# Equus caballus CFB, Complement factor B

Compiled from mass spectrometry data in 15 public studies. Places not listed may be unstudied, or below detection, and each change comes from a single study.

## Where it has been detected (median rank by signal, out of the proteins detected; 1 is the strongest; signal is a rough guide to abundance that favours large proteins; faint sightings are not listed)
blood plasma  rank 28 of 110 (2 studies, 23 to 34)
peritoneal fluid  rank 36 of 100 (1 study)
uterine fluid  rank 70 of 360 (1 study)
synovial fluid  rank 76 of 420 (2 studies, 20 to 130)
deep digital flexor tendon  rank 240 of 3900 (1 study)
superficial digital flexor tendon  rank 280 of 4600 (1 study)
common digital extensor tendon  rank 280 of 3800 (1 study)
dental pulp  rank 150 of 880 (1 study)
endometrium  rank 230 of 2000 (1 study)
right atrium  rank 340 of 3900 (2 studies, 320 to 360)
right ventricle  rank 410 of 4600 (1 study)
articular cartilage  rank 370 of 3000 (1 study)
blood serum  rank 72 of 110 (1 study)
left atrium  rank 400 of 3100 (3 studies, 370 to 400)
left ventricle  rank 560 of 3600 (2 studies, 530 to 590)
seminal plasma  rank 300 of 550 (1 study)

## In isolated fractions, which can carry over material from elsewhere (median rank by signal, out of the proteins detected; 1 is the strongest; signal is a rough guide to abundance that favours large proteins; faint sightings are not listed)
blood plasma, depleted of abundant proteins  rank 28 of 930 (1 study)